ZEAMMB73_Zm00001d048065 (Tubulin alpha chain) in Zea mays

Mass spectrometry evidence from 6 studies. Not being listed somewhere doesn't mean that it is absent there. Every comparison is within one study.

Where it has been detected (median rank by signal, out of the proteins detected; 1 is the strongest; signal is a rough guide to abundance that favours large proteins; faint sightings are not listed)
- root  rank 820 of 3700 (2 studies, 550 to 1100)
- embryo  rank 550 of 1700 (1 study)
- root (Zea mays with Herbaspirillum seropedicae)  rank 620 of 1000 (1 study)
- leaf  rank 840 of 1200 (1 study)

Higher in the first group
- PEG osmotic stress vs control in tolerant line — leaves of popcorn maize seedlings of the osmotic-tolerant inbred line 1824-2 — quantified only in Tolerant PEG (n=3)

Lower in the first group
- callus induced from immature embryo (one month) vs immature embryo — callus induced in culture from immature zygotic embryos of maize Tuxpeño VS-535 vs immature zygotic embryos of maize Tuxpeño VS-535 — quantified only in Immature embryo (n=3)
- mature embryo vs immature embryo — mature zygotic embryos of maize Tuxpeño VS-535 vs immature zygotic embryos of maize Tuxpeño VS-535 — 1.5x (n=3)